Metabolites identified in mouse duodenum

Mice received a single intraperitoneal injection of ampicillin, vancomycin or saline and were dissected one or six days later. The duodenum, the first part of the small intestine where bile enters, was sampled together with its luminal contents, extracted in methanol and analysed by positive-mode LC-MS/MS. All conditions are pooled.

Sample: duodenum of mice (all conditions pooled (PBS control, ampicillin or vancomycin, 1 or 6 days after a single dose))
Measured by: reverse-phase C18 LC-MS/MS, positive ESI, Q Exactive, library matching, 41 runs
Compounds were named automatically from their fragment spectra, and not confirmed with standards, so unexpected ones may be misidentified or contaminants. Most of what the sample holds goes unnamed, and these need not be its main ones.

Glycerophosphocholine: seen in 41 of 41 runs; Asp-Phe: seen in 32 of 41 runs; N6-Succinyladenosine: seen in 32 of 41 runs; Thr-Phe: seen in 24 of 41 runs; Serylphenylalanine: seen in 21 of 41 runs; Glycyl-phenylalanine: seen in 20 of 41 runs; Diferuloylputrescine: seen in 16 of 41 runs; Asparaginyl-phenylalanine: seen in 14 of 41 runs; Cholic acid: seen in 12 of 41 runs; Methionine: seen in 12 of 41 runs; Valylphenylalanine: seen in 12 of 41 runs.
Phe-Gln: seen in 10 of 41 runs; Glycocholic acid: seen in 9 of 41 runs; Spermine: seen in 9 of 41 runs; Pantothenic acid: seen in 5 of 41 runs; Phosphocholine: seen in 5 of 41 runs; Uric acid: seen in 5 of 41 runs; Pro-Val: seen in 4 of 41 runs; Riboflavin: seen in 4 of 41 runs; Ergothioneine: seen in 3 of 41 runs; Lumichrome: seen in 3 of 41 runs; Val-Trp: seen in 3 of 41 runs.

The primary bile acids cholic acid and glycocholic acid fit the duodenum's position just below the bile duct. Many phenylalanine-containing dipeptides, including Asp-Phe, Thr-Phe and Ser-Phe, likely reflect protein digestion. Diferuloylputrescine is a plant compound, probably taken in with the chow.